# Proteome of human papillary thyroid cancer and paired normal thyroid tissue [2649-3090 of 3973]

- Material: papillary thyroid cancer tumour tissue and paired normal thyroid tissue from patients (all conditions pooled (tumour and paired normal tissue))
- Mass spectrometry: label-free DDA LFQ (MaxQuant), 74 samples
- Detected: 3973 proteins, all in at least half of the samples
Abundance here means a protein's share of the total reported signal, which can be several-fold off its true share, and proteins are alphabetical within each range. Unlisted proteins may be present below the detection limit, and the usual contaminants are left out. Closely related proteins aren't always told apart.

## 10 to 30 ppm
- AAK1 (AP2-associated protein kinase 1) [Q2M2I8]
- ABLIM1 (Actin-binding LIM protein 1) [O14639]
- ABR (Active breakpoint cluster region-related protein) [Q12979]
- ACP2 (Lysosomal acid phosphatase) [P11117]
- ACTR10 (Actin-related protein 10) [Q9NZ32]
- ADA (Adenosine deaminase) [P00813]
- ADGRE5 (Adhesion G protein-coupled receptor E5) [P48960]
- ADI1 (Acireductone dioxygenase) [Q9BV57]
- ADPGK (ADP-dependent glucokinase) [Q9BRR6]
- AGFG1 (Arf-GAP domain and FG repeat-containing protein 1) [P52594]
- AGO1 (Protein argonaute-1) [Q9UL18]
- AGPS (Alkyldihydroxyacetonephosphate synthase, peroxisomal) [O00116]
- AIF1 (Allograft inflammatory factor 1) [P55008]
- AIF1L (Allograft inflammatory factor 1-like) [Q9BQI0]
- AKAP13 (A-kinase anchor protein 13) [Q12802]
- AKAP9 (A-kinase anchor protein 9) [Q99996]
- ALDH1L2 (Mitochondrial 10-formyltetrahydrofolate dehydrogenase) [Q3SY69]
- ALG1 (Chitobiosyldiphosphodolichol beta-mannosyltransferase) [Q9BT22]
- ANK2 (Ankyrin-2) [Q01484]
- ANTXR1 (Anthrax toxin receptor 1) [Q9H6X2]
- AP1M1 (AP-1 complex subunit mu-1) [Q9BXS5]
- APOOL (MICOS complex subunit MIC27) [Q6UXV4]
- APP (Amyloid-beta precursor protein) [P05067]
- ARFGEF2 (Brefeldin A-inhibited guanine nucleotide-exchange protein 2) [Q9Y6D5]
- ARGLU1 (Arginine and glutamate-rich protein 1) [Q9NWB6]
- ARHGEF12 (Rho guanine nucleotide exchange factor 12) [Q9NZN5]
- ARHGEF2 (Rho guanine nucleotide exchange factor 2) [Q92974]
- ARL2 (ADP-ribosylation factor-like protein 2) [P36404]
- ARMC1 (Armadillo repeat-containing protein 1) [Q9NVT9]
- ARMCX1 (Armadillo repeat-containing X-linked protein 1) [Q9P291]
- ATAD3B (ATPase family AAA domain-containing protein 3B) [Q5T9A4]
- ATG7 (Ubiquitin-like modifier-activating enzyme ATG7) [O95352]
- ATPAF2 (ATP synthase mitochondrial F1 complex assembly factor 2) [Q8N5M1]
- BAIAP2 (BAR/IMD domain-containing adapter protein 2) [Q9UQB8]
- BCS1L (Mitochondrial chaperone BCS1) [Q9Y276]
- BLOC1S1 (Biogenesis of lysosome-related organelles complex 1 subunit 1) [P78537]
- BPHL (Serine hydrolase BPHL) [Q86WA6]
- BRIX1 (Ribosome biogenesis protein BRX1 homolog) [Q8TDN6]
- BST2 (Bone marrow stromal antigen 2) [Q10589]
- C1GALT1C1 (C1GALT1-specific chaperone 1) [Q96EU7]
- C1QB (Complement C1q subcomponent subunit B) [P02746]
- CA3 (Carbonic anhydrase 3) [P07451]
- CADM1 (Cell adhesion molecule 1) [Q9BY67]
- CAMK1D (Calcium/calmodulin-dependent protein kinase type 1D) [Q8IU85]
- CASP6 (Caspase-6) [P55212]
- CBX1 (Chromobox protein homolog 1) [P83916]
- CC2D1A (Coiled-coil and C2 domain-containing protein 1A) [Q6P1N0]
- CCDC124 (Coiled-coil domain-containing protein 124) [Q96CT7]
- CCDC80 (Coiled-coil domain-containing protein 80) [Q76M96]
- CD109 (CD109 antigen) [Q6YHK3]
- CD34 (Hematopoietic progenitor cell antigen CD34) [P28906]
- CD5L (CD5 antigen-like) [O43866]
- CD99 (CD99 antigen) [P14209]
- CDH16 (Cadherin-16) [O75309]
- CDH5 (Cadherin-5) [P33151]
- CDK5 (Cyclin-dependent kinase 5) [Q00535]
- CFHR3 (Complement factor H-related protein 3) [Q02985]
- CGGBP1 (CGG triplet repeat-binding protein 1) [Q9UFW8]
- CHCHD6 (MICOS complex subunit MIC25) [Q9BRQ6]
- CHKB (Choline/ethanolamine kinase) [Q9Y259]
- CHORDC1 (Cysteine and histidine-rich domain-containing protein 1) [Q9UHD1]
- CKAP5 (Cytoskeleton-associated protein 5) [Q14008]
- CLEC11A (C-type lectin domain family 11 member A) [Q9Y240]
- CLIC5 (Chloride intracellular channel protein 5) [Q9NZA1]
- CNOT9 (CCR4-NOT transcription complex subunit 9) [Q92600]
- COG1 (Conserved oligomeric Golgi complex subunit 1) [Q8WTW3]
- COL11A1 (Collagen alpha-1(XI) chain) [P12107]
- COMMD3 (COMM domain-containing protein 3) [Q9UBI1]
- COMMD4 (COMM domain-containing protein 4) [Q9H0A8]
- COPS6 (COP9 signalosome complex subunit 6) [Q7L5N1]
- COPZ1 (Coatomer subunit zeta-1) [P61923]
- CPOX (Oxygen-dependent coproporphyrinogen-III oxidase, mitochondrial) [P36551]
- CPT1A (Carnitine O-palmitoyltransferase 1, liver isoform) [P50416]
- CRELD1 (Protein disulfide isomerase CRELD1) [Q96HD1]
- CRTAC1 (Cartilage acidic protein 1) [Q9NQ79]
- CSPG4 (Chondroitin sulfate proteoglycan 4) [Q6UVK1]
- CSRP2 (Cysteine and glycine-rich protein 2) [Q16527]
- CTHRC1 (Collagen triple helix repeat-containing protein 1) [Q96CG8]
- CTNNBL1 (Beta-catenin-like protein 1) [Q8WYA6]
- CYB5R2 (NADH-cytochrome b5 reductase 2) [Q6BCY4]
- CYTH2/CYTH3 (Cytohesin-2) [Q99418]
- DAB2 (Disabled homolog 2) [P98082]
- DAGLB (Diacylglycerol lipase-beta) [Q8NCG7]
- DARS2 (Aspartate--tRNA ligase, mitochondrial) [Q6PI48]
- DBN1 (Drebrin) [Q16643]
- DCAF7 (DDB1- and CUL4-associated factor 7) [P61962]
- DCTD (Deoxycytidylate deaminase) [P32321]
- DCTN4 (Dynactin subunit 4) [Q9UJW0]
- DCUN1D1 (DCN1-like protein 1) [Q96GG9]
- DDX18 (ATP-dependent RNA helicase DDX18) [Q9NVP1]
- DENR (Density-regulated protein) [O43583]
- DFFA (DNA fragmentation factor subunit alpha) [O00273]
- DHRS11 (Dehydrogenase/reductase SDR family member 11) [Q6UWP2]
- DHRS4/DHRS4L1 (Dehydrogenase/reductase SDR family member 4) [Q9BTZ2]
- DHRS7B (Dehydrogenase/reductase SDR family member 7B) [Q6IAN0]
- DNAH1 (Dynein axonemal heavy chain 1) [Q9P2D7]
- DNAJA3 (DnaJ homolog subfamily A member 3, mitochondrial) [Q96EY1]
- DNAJB1 (DnaJ homolog subfamily B member 1) [P25685]
- DNAJB2 (DnaJ homolog subfamily B member 2) [P25686]
- DNAJB4 (DnaJ homolog subfamily B member 4) [Q9UDY4]
- DNAJC19 (Mitochondrial import inner membrane translocase subunit TIM14) [Q96DA6]
- DOCK1 (Dedicator of cytokinesis protein 1) [Q14185]
- DOCK11 (Dedicator of cytokinesis protein 11) [Q5JSL3]
- DOCK6 (Dedicator of cytokinesis protein 6) [Q96HP0]
- DPAGT1 (UDP-N-acetylglucosamine--dolichyl-phosphate N-acetylglucosaminephosphotransferase) [Q9H3H5]
- DPY30 (Protein dpy-30 homolog) [Q9C005]
- DRAP1 (Dr1-associated corepressor) [Q14919]
- DTNBP1 (Dysbindin) [Q96EV8]
- DYNC1LI1 (Cytoplasmic dynein 1 light intermediate chain 1) [Q9Y6G9]
- DYNLT3 (Dynein light chain Tctex-type 3) [P51808]
- EIF2A (Eukaryotic translation initiation factor 2A) [Q9BY44]
- EIF2B1 (Translation initiation factor eIF2B subunit alpha) [Q14232]
- EIF2B3 (Translation initiation factor eIF2B subunit gamma) [Q9NR50]
- EIF2B4 (Translation initiation factor eIF2B subunit delta) [Q9UI10]
- EIF3J (Eukaryotic translation initiation factor 3 subunit J) [O75822]
- ENPP4 (Bis(5'-adenosyl)-triphosphatase ENPP4) [Q9Y6X5]
- ENSA (Alpha-endosulfine) [O43768]
- ENY2 (Transcription and mRNA export factor ENY2) [Q9NPA8]
- EPB41L3 (Band 4.1-like protein 3) [Q9Y2J2]
- ERBIN (Erbin) [Q96RT1]
- ERC1 (ELKS/Rab6-interacting/CAST family member 1) [Q8IUD2]
- ERLIN1 (Erlin-1) [O75477]
- FAM169A (Soluble lamin-associated protein of 75 kDa) [Q9Y6X4]
- FAP (Prolyl endopeptidase FAP) [Q12884]
- FDX1 (Adrenodoxin, mitochondrial) [P10109]
- FHIT (Bis(5'-adenosyl)-triphosphatase) [P49789]
- FN3K (Fructosamine-3-kinase) [Q9H479]
- FNDC3A (Fibronectin type-III domain-containing protein 3A) [Q9Y2H6]
- GAK (Cyclin-G-associated kinase) [O14976]
- GALNT12 (Polypeptide N-acetylgalactosaminyltransferase 12) [Q8IXK2]
- GALNT3 (Polypeptide N-acetylgalactosaminyltransferase 3) [Q14435]
- GGH (Gamma-glutamyl hydrolase) [Q92820]
- GNG12 (Guanine nucleotide-binding protein G(I)/G(S)/G(O) subunit gamma-12) [Q9UBI6]
- GOLIM4 (Golgi integral membrane protein 4) [O00461]
- GOLPH3 (Golgi phosphoprotein 3) [Q9H4A6]
- GPHN (Gephyrin) [Q9NQX3]
- GRPEL1 (GrpE protein homolog 1, mitochondrial) [Q9HAV7]
- GRSF1 (G-rich sequence factor 1) [Q12849]
- GSDME (Gasdermin-E) [O60443]
- GSK3B (Glycogen synthase kinase-3 beta) [P49841]
- GTPBP1 (GTP-binding protein 1) [O00178]
- GYPA (Glycophorin-A) [P02724]
- H2AC6/H2AC25/H2AC4 (Histone H2A type 1-C) [Q93077]
- HABP2 (Factor VII-activating protease) [Q14520]
- HDAC6 (Protein deacetylase HDAC6) [Q9UBN7]
- HMGB3 (High mobility group protein B3) [O15347]
- HMOX1 (Heme oxygenase 1) [P09601]
- HPR (Haptoglobin-related protein) [P00739]
- HSD17B11 (Estradiol 17-beta-dehydrogenase 11) [Q8NBQ5]
- HSPA12B (Heat shock 70 kDa protein 12B) [Q96MM6]
- HSPBP1 (Hsp70-binding protein 1) [Q9NZL4]
- HTRA1 (Serine protease HTRA1) [Q92743]
- IBA57 (Iron-sulfur cluster assembly factor IBA57, mitochondrial) [Q5T440]
- IDH3G (Isocitrate dehydrogenase [NAD] subunit gamma, mitochondrial) [P51553]
- IFIT1 (Antiviral innate immune response effector IFIT1) [P09914]
- IFIT3 (Interferon-induced protein with tetratricopeptide repeats 3) [O14879]
- IGFBP6 (Insulin-like growth factor-binding protein 6) [P24592]
- IGHV3-43D/IGHV3-9 (Immunoglobulin heavy variable 3-43D) [P0DP04]
- IGHV3-72 (Immunoglobulin heavy variable 3-72) [A0A0B4J1Y9]
- IGLV3-19 (Immunoglobulin lambda variable 3-19) [P01714]
- INTS3 (Integrator complex subunit 3) [Q68E01]
- IRF2BP2 (Interferon regulatory factor 2-binding protein 2) [Q7Z5L9]
- KDM1A (Lysine-specific histone demethylase 1A) [O60341]
- KGD4 (Alpha-ketoglutarate dehydrogenase component 4) [P82909]
- KIF2A (Kinesin-like protein KIF2A) [O00139]
- KPNA6 (Importin subunit alpha-7) [O60684]
- LACTB2 (Endoribonuclease LACTB2) [Q53H82]
- LARP7 (La-related protein 7) [Q4G0J3]
- LARS2 (Leucine--tRNA ligase, mitochondrial) [Q15031]
- LIG3 (DNA ligase 3) [P49916]
- LIPA (Lysosomal acid lipase/cholesteryl ester hydrolase) [P38571]
- LIPG (Endothelial lipase) [Q9Y5X9]
- LMOD1 (Leiomodin-1) [P29536]
- LNPK (Endoplasmic reticulum junction formation protein lunapark) [Q9C0E8]
- LSM12 (Protein LSM12) [Q3MHD2]
- LSP1 (Lymphocyte-specific protein 1) [P33241]
- LUC7L3 (Luc7-like protein 3) [O95232]
- MAIP1 (m-AAA protease-interacting protein 1, mitochondrial) [Q8WWC4]
- MAN2A1 (Alpha-mannosidase 2) [Q16706]
- MAN2B1 (Lysosomal alpha-mannosidase) [O00754]
- MANBA (Beta-mannosidase) [O00462]
- MAP2 (Microtubule-associated protein 2) [P11137]
- MAP2K6 (Dual specificity mitogen-activated protein kinase kinase 6) [P52564]
- MAPKAPK2 (MAP kinase-activated protein kinase 2) [P49137]
- MCM4 (DNA replication licensing factor MCM4) [P33991]
- MCM5 (DNA replication licensing factor MCM5) [P33992]
- METAP1 (Methionine aminopeptidase 1) [P53582]
- METAP2 (Methionine aminopeptidase 2) [P50579]
- MFSD6 (Major facilitator superfamily domain-containing protein 6) [Q6ZSS7]
- MGAT1 (Alpha-1,3-mannosyl-glycoprotein 2-beta-N-acetylglucosaminyltransferase) [P26572]
- MMP9 (Matrix metalloproteinase-9) [P14780]
- MPP1 (55 kDa erythrocyte membrane protein) [Q00013]
- MRPL10 (Large ribosomal subunit protein uL10m) [Q7Z7H8]
- MRPL2 (Large ribosomal subunit protein uL2m) [Q5T653]
- MRPL39 (Large ribosomal subunit protein mL39) [Q9NYK5]
- MRPL44 (Large ribosomal subunit protein mL44) [Q9H9J2]
- MRPL47 (Large ribosomal subunit protein uL29m) [Q9HD33]
- MRPS15 (Small ribosomal subunit protein uS15m) [P82914]
- MRPS23 (Small ribosomal subunit protein mS23) [Q9Y3D9]
- MSH6 (DNA mismatch repair protein Msh6) [P52701]
- MT1E (Metallothionein-1E) [P04732]
- MTOR (Serine/threonine-protein kinase mTOR) [P42345]
- MXRA8 (Matrix remodeling-associated protein 8) [Q9BRK3]
- MYEF2 (Myelin expression factor 2) [Q9P2K5]
- MYO1E (Unconventional myosin-Ie) [Q12965]
- MYO5C (Unconventional myosin-Vc) [Q9NQX4]
- MZB1 (Marginal zone B- and B1-cell-specific protein) [Q8WU39]
- NAA10 (N-alpha-acetyltransferase 10) [P41227]
- NBAS (NBAS subunit of NRZ tethering complex) [A2RRP1]
- NCK1 (SH2/SH3 adapter protein NCK1) [P16333]
- NCOA5 (Nuclear receptor coactivator 5) [Q9HCD5]
- NDUFA3 (NADH dehydrogenase [ubiquinone] 1 alpha subcomplex subunit 3) [O95167]
- NDUFB5 (NADH dehydrogenase [ubiquinone] 1 beta subcomplex subunit 5, mitochondrial) [O43674]
- NELFA (Negative elongation factor A) [Q9H3P2]
- NELFB (Negative elongation factor B) [Q8WX92]
- NELFCD (Negative elongation factor C/D) [Q8IXH7]
- NEMF (Ribosome quality control complex subunit NEMF) [O60524]
- NFIA (Nuclear factor 1 A-type) [Q12857]
- NIPBL (Nipped-B-like protein) [Q6KC79]
- NIPSNAP3B (Protein NipSnap homolog 3B) [Q9BS92]
- NLN (Neurolysin, mitochondrial) [Q9BYT8]
- NMNAT1 (Nicotinamide/nicotinic acid mononucleotide adenylyltransferase 1) [Q9HAN9]
- NMT1 (Glycylpeptide N-tetradecanoyltransferase 1) [P30419]
- NOLC1 (Nucleolar and coiled-body phosphoprotein 1) [Q14978]
- NPEPL1 (Probable aminopeptidase NPEPL1) [Q8NDH3]
- NPM2 (Nucleoplasmin-2) [Q86SE8]
- NRM (Nurim) [Q8IXM6]
- NSDHL (Sterol-4-alpha-carboxylate 3-dehydrogenase, decarboxylating) [Q15738]
- NT5DC1 (5'-nucleotidase domain-containing protein 1) [Q5TFE4]
- NUDT16L1 (Tudor-interacting repair regulator protein) [Q9BRJ7]
- NUDT4 (Diphosphoinositol polyphosphate phosphohydrolase 2) [Q9NZJ9]
- NUP210 (Nuclear pore membrane glycoprotein 210) [Q8TEM1]
- NUP214 (Nuclear pore complex protein Nup214) [P35658]
- NUP88 (Nuclear pore complex protein Nup88) [Q99567]
- OAS2 (2'-5'-oligoadenylate synthase 2) [P29728]
- OAS3 (2'-5'-oligoadenylate synthase 3) [Q9Y6K5]
- OCRL (Inositol polyphosphate 5-phosphatase OCRL) [Q01968]
- OPTN (Optineurin) [Q96CV9]
- OSBPL9 (Oxysterol-binding protein-related protein 9) [Q96SU4]
- OVCA2 (Esterase OVCA2) [Q8WZ82]
- OXSM (3-oxoacyl-[acyl-carrier-protein] synthase, mitochondrial) [Q9NWU1]
- PAIP1 (Polyadenylate-binding protein-interacting protein 1) [Q9H074]
- PALM (Paralemmin-1) [O75781]
- PAM16 (Mitochondrial import inner membrane translocase subunit TIM16) [Q9Y3D7]
- PANK4 (4'-phosphopantetheine phosphatase) [Q9NVE7]
- PARP14 (Protein mono-ADP-ribosyltransferase PARP14) [Q460N5]
- PARVG (Gamma-parvin) [Q9HBI0]
- PCOLCE (Procollagen C-endopeptidase enhancer 1) [Q15113]
- PCYT2 (Ethanolamine-phosphate cytidylyltransferase) [Q99447]
- PDLIM3 (PDZ and LIM domain protein 3) [Q53GG5]
- PDS5A (Sister chromatid cohesion protein PDS5 homolog A) [Q29RF7]
- PEBP4 (Phosphatidylethanolamine-binding protein 4) [Q96S96]
- PEX19 (Peroxisomal biogenesis factor 19) [P40855]
- PFKFB2 (6-phosphofructo-2-kinase/fructose-2,6-bisphosphatase 2) [O60825]
- PGAM5 (Serine/threonine-protein phosphatase PGAM5, mitochondrial) [Q96HS1]
- PHLDB1 (Pleckstrin homology-like domain family B member 1) [Q86UU1]
- PIGK (GPI-anchor transamidase) [Q92643]
- PIGS (GPI-anchor transamidase component PIGS) [Q96S52]
- PIGT (GPI-anchor transamidase component PIGT) [Q969N2]
- PKHD1L1 (Fibrocystin-L) [Q86WI1]
- PKN2 (Serine/threonine-protein kinase N2) [Q16513]
- PKP4 (Plakophilin-4) [Q99569]
- PM20D2 (Xaa-Arg dipeptidase) [Q8IYS1]
- PMVK (Phosphomevalonate kinase) [Q15126]
- PNPLA6 (Patatin-like phospholipase domain-containing protein 6) [Q8IY17]
- PNPLA8 (Calcium-independent phospholipase A2-gamma) [Q9NP80]
- POLDIP2 (Polymerase delta-interacting protein 2) [Q9Y2S7]
- POLR2E (DNA-directed RNA polymerases I, II, and III subunit RPABC1) [P19388]
- POLR2H (DNA-directed RNA polymerases I, II, and III subunit RPABC3) [P52434]
- POLR2I (DNA-directed RNA polymerase II subunit RPB9) [P36954]
- PPIL1 (Peptidyl-prolyl cis-trans isomerase-like 1) [Q9Y3C6]
- PPM1A (Protein phosphatase 1A) [P35813]
- PPP1R12B (Protein phosphatase 1 regulatory subunit 12B) [O60237]
- PPP2R5A (Serine/threonine-protein phosphatase 2A 56 kDa regulatory subunit alpha isoform) [Q15172]
- PPP6R3 (Serine/threonine-protein phosphatase 6 regulatory subunit 3) [Q5H9R7]
- PRP4K (Serine/threonine-protein kinase PRP4 homolog) [Q13523]
- PRPSAP1 (Phosphoribosyl pyrophosphate synthase-associated protein 1) [Q14558]
- PTK2 (Focal adhesion kinase 1) [Q05397]
- PTPRS (Receptor-type tyrosine-protein phosphatase S) [Q13332]
- PXK (PX domain-containing protein kinase-like protein) [Q7Z7A4]
- PYM1 (Partner of Y14 and mago) [Q9BRP8]
- QKI (KH domain-containing RNA-binding protein QKI) [Q96PU8]
- QPCT (Glutaminyl-peptide cyclotransferase) [Q16769]
- QPCTL (Glutaminyl-peptide cyclotransferase-like protein) [Q9NXS2]
- RAB25 (Ras-related protein Rab-25) [P57735]
- RAB32 (Ras-related protein Rab-32) [Q13637]
- RAB3GAP1 (Rab3 GTPase-activating protein catalytic subunit) [Q15042]
- RAB3GAP2 (Rab3 GTPase-activating protein non-catalytic subunit) [Q9H2M9]
- RABEP1 (Rab GTPase-binding effector protein 1) [Q15276]
- RABGAP1 (Rab GTPase-activating protein 1) [Q9Y3P9]
- RAVER1 (Ribonucleoprotein PTB-binding 1) [Q8IY67]
- RBKS (Ribokinase) [Q9H477]
- RBPMS (RNA-binding protein with multiple splicing) [Q93062]
- RELCH (RAB11-binding protein RELCH) [Q9P260]
- RER1 (Protein RER1) [O15258]
- RHEB (GTP-binding protein Rheb) [Q15382]
- RIDA (2-iminobutanoate/2-iminopropanoate deaminase) [P52758]
- RIGI (Antiviral innate immune response receptor RIG-I) [O95786]
- RIPK1 (Receptor-interacting serine/threonine-protein kinase 1) [Q13546]
- RMND1 (Required for meiotic nuclear division protein 1 homolog) [Q9NWS8]
- RPRD1A (Regulation of nuclear pre-mRNA domain-containing protein 1A) [Q96P16]
- RRAS2 (Ras-related protein R-Ras2) [P62070]
- RRP9 (U3 small nucleolar RNA-interacting protein 2) [O43818]
- RUSF1 (RUS family member 1) [Q96GQ5]
- SARNP (SAP domain-containing ribonucleoprotein) [P82979]
- SART1 (U4/U6.U5 tri-snRNP-associated protein 1) [O43290]
- SCAMP3 (Secretory carrier-associated membrane protein 3) [O14828]
- SCEL (Sciellin) [O95171]
- SDC2 (Syndecan-2) [P34741]
- SDCBP (Syntenin-1) [O00560]
- SEC11C (Signal peptidase complex catalytic subunit SEC11C) [Q9BY50]
- SEC16A (Protein transport protein Sec16A) [O15027]
- SEC24D (Protein transport protein Sec24D) [O94855]
- SEC63 (Translocation protein SEC63 homolog) [Q9UGP8]
- SEH1L (Nucleoporin SEH1) [Q96EE3]
- SELENOT (Thioredoxin reductase-like selenoprotein T) [P62341]
- SEPTIN6 (Septin-6) [Q14141]
- SETD3 (Actin-histidine N-methyltransferase) [Q86TU7]
- SFTPB (Pulmonary surfactant-associated protein B) [P07988]
- SGCD (Delta-sarcoglycan) [Q92629]
- SGPL1 (Sphingosine-1-phosphate lyase 1) [O95470]
- SLC17A5 (Sialin) [Q9NRA2]
- SLC25A20 (Mitochondrial carnitine/acylcarnitine carrier protein) [O43772]
- SLMAP (Sarcolemmal membrane-associated protein) [Q14BN4]
- SMARCB1 (SWI/SNF-related matrix-associated actin-dependent regulator of chromatin subfamily B member 1) [Q12824]
- SNAPIN (SNARE-associated protein Snapin) [O95295]
- SNX17 (Sorting nexin-17) [Q15036]
- SP100 (Nuclear autoantigen Sp-100) [P23497]
- SPARC (SPARC) [P09486]
- SPATA20 (Spermatogenesis-associated protein 20) [Q8TB22]
- SPOCK2 (Testican-2) [Q92563]
- SRRM1 (Serine/arginine repetitive matrix protein 1) [Q8IYB3]
- SRRM2 (Serine/arginine repetitive matrix protein 2) [Q9UQ35]
- ST14 (Suppressor of tumorigenicity 14 protein) [Q9Y5Y6]
- STAG2 (Cohesin subunit SA-2) [Q8N3U4]
- STAM2 (Signal transducing adapter molecule 2) [O75886]
- STAMBP (STAM-binding protein) [O95630]
- STAT2 (Signal transducer and activator of transcription 2) [P52630]
- STAT6 (Signal transducer and activator of transcription 6) [P42226]
- STING1 (Stimulator of interferon genes protein) [Q86WV6]
- STK38L (Serine/threonine-protein kinase 38-like) [Q9Y2H1]
- STK4 (Serine/threonine-protein kinase 4) [Q13043]
- STX5 (Syntaxin-5) [Q13190]
- SYNE3 (Nesprin-3) [Q6ZMZ3]
- SYNPO2 (Synaptopodin-2) [Q9UMS6]
- TANGO2 (Transport and Golgi organization protein 2 homolog) [Q6ICL3]
- TARS2 (Threonine--tRNA ligase, mitochondrial) [Q9BW92]
- TBC1D17 (TBC1 domain family member 17) [Q9HA65]
- TBC1D2 (TBC1 domain family member 2A) [Q9BYX2]
- TBCE (Tubulin-specific chaperone E) [Q15813]
- TBRG4 (FAST kinase domain-containing protein 4) [Q969Z0]
- TBXAS1 (Thromboxane-A synthase) [P24557]
- THEM6 (Protein THEM6) [Q8WUY1]
- THUMPD1 (THUMP domain-containing protein 1) [Q9NXG2]
- TIMP2 (Metalloproteinase inhibitor 2) [P16035]
- TIMP3 (Metalloproteinase inhibitor 3) [P35625]
- TM7SF2 (Delta(14)-sterol reductase TM7SF2) [O76062]
- TM9SF1 (Transmembrane 9 superfamily member 1) [O15321]
- TM9SF4 (Transmembrane 9 superfamily member 4) [Q92544]
- TMEM126A (Transmembrane protein 126A) [Q9H061]
- TMEM214 (Transmembrane protein 214) [Q6NUQ4]
- TMEM87A (Transmembrane protein 87A) [Q8NBN3]
- TNFAIP2 (Tumor necrosis factor alpha-induced protein 2) [Q03169]
- TNNC2 (Troponin C, skeletal muscle) [P02585]
- TNS2 (Tensin-2) [Q63HR2]
- TP53I3 (Quinone oxidoreductase PIG3) [Q53FA7]
- TP53RK (EKC/KEOPS complex subunit TP53RK) [Q96S44]
- TPD52L1 (Tumor protein D53) [Q16890]
- TRAM1 (Translocating chain-associated membrane protein 1) [Q15629]
- TRIM22 (E3 ubiquitin-protein ligase TRIM22) [Q8IYM9]
- TRIP6 (Thyroid receptor-interacting protein 6) [Q15654]
- TRMT112 (Multifunctional methyltransferase subunit TRM112-like protein) [Q9UI30]
- TSFM (Elongation factor Ts, mitochondrial) [P43897]
- TSG101 (Tumor susceptibility gene 101 protein) [Q99816]
- TTC1 (Tetratricopeptide repeat protein 1) [Q99614]
- U2SURP (U2 snRNP-associated SURP motif-containing protein) [O15042]
- UBE2H (Ubiquitin-conjugating enzyme E2 H) [P62256]
- UBE2L6 (Ubiquitin/ISG15-conjugating enzyme E2 L6) [O14933]
- UBE2Z (Ubiquitin-conjugating enzyme E2 Z) [Q9H832]
- UBE3A (Ubiquitin-protein ligase E3A) [Q05086]
- UBFD1 (Ubiquitin domain-containing protein UBFD1) [O14562]
- UBQLN1 (Ubiquilin-1) [Q9UMX0]
- UBXN4 (UBX domain-containing protein 4) [Q92575]
- UBXN7 (UBX domain-containing protein 7) [O94888]
- UNC45B (Protein unc-45 homolog B) [Q8IWX7]
- UPP1 (Uridine phosphorylase 1) [Q16831]
- USP11 (Ubiquitin carboxyl-terminal hydrolase 11) [P51784]
- USP24 (Ubiquitin carboxyl-terminal hydrolase 24) [Q9UPU5]
- USP39 (Ubiquitin carboxyl-terminal hydrolase 39) [Q53GS9]
- USP47 (Ubiquitin carboxyl-terminal hydrolase 47) [Q96K76]
- USP8 (Ubiquitin carboxyl-terminal hydrolase 8) [P40818]
- VAMP3 (Vesicle-associated membrane protein 3) [Q15836]
- VAMP7 (Vesicle-associated membrane protein 7) [P51809]
- VPS18 (Vacuolar protein sorting-associated protein 18 homolog) [Q9P253]
- VPS37B (Vacuolar protein sorting-associated protein 37B) [Q9H9H4]
- VPS51 (Vacuolar protein sorting-associated protein 51 homolog) [Q9UID3]
- WASL (Actin nucleation-promoting factor WASL) [O00401]
- WBP11 (WW domain-binding protein 11) [Q9Y2W2]
- XPO5 (Exportin-5) [Q9HAV4]
- XPOT (Exportin-T) [O43592]
- YKT6 (Synaptobrevin homolog YKT6) [O15498]
- YLPM1 (YLP motif-containing protein 1) [P49750]
- ZFR (Zinc finger RNA-binding protein) [Q96KR1]

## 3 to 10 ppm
- AGPAT3 (1-acyl-sn-glycerol-3-phosphate acyltransferase gamma) [Q9NRZ7]
- AKT1 (RAC-alpha serine/threonine-protein kinase) [P31749]
- CAMK2A (Calcium/calmodulin-dependent protein kinase type II subunit alpha) [Q9UQM7]
- CHMP6 (Charged multivesicular body protein 6) [Q96FZ7]
- CRYZL1 (Quinone oxidoreductase-like protein 1) [O95825]
- CYRIA (CYFIP-related Rac1 interactor A) [Q9H0Q0]
- DDX50 (ATP-dependent RNA helicase DDX50) [Q9BQ39]
- DLG3 (Disks large homolog 3) [Q92796]
- DMTN (Dematin) [Q08495]
- EPB41L1 (Band 4.1-like protein 1) [Q9H4G0]
- FKBP11 (Peptidyl-prolyl cis-trans isomerase FKBP11) [Q9NYL4]
- HDAC2 (Histone deacetylase 2) [Q92769]
- HDHD5 (Haloacid dehalogenase-like hydrolase domain-containing 5) [Q9BXW7]
- IGBP1 (Immunoglobulin-binding protein 1) [P78318]
- INPP5K (Inositol polyphosphate 5-phosphatase K) [Q9BT40]
- KDM3B (Lysine-specific demethylase 3B) [Q7LBC6]
- MON2 (Protein MON2 homolog) [Q7Z3U7]
- MRPL4 (Large ribosomal subunit protein uL4m) [Q9BYD3]
- MTA2 (Metastasis-associated protein MTA2) [O94776]
- MYCBP (c-Myc-binding protein) [Q99417]
- OGFR (Opioid growth factor receptor) [Q9NZT2]
- OSBPL8 (Oxysterol-binding protein-related protein 8) [Q9BZF1]
- PCBD2 (Pterin-4-alpha-carbinolamine dehydratase 2) [Q9H0N5]
- PELP1 (Proline-, glutamic acid- and leucine-rich protein 1) [Q8IZL8]
- PRKG1 (cGMP-dependent protein kinase 1) [Q13976]
- PUS1 (Pseudouridylate synthase 1 homolog) [Q9Y606]
- PXN (Paxillin) [P49023]
- RAC1/RAC3 (Ras-related C3 botulinum toxin substrate 1) [P63000]
- RAE1 (mRNA export factor RAE1) [P78406]
- REXO2 (Oligoribonuclease, mitochondrial) [Q9Y3B8]
- SCAF8 (SR-related and CTD-associated factor 8) [Q9UPN6]
- SEC14L2 (SEC14-like protein 2) [O76054]
- SMAD4 (Mothers against decapentaplegic homolog 4) [Q13485]
- SNAP29 (Synaptosomal-associated protein 29) [O95721]
- SPART (Spartin) [Q8N0X7]
- TIMM13 (Mitochondrial import inner membrane translocase subunit Tim13) [Q9Y5L4]
- TRAPPC3 (Trafficking protein particle complex subunit 3) [O43617]
- TRIP10 (Cdc42-interacting protein 4) [Q15642]
- UFSP2 (Ufm1-specific protease 2) [Q9NUQ7]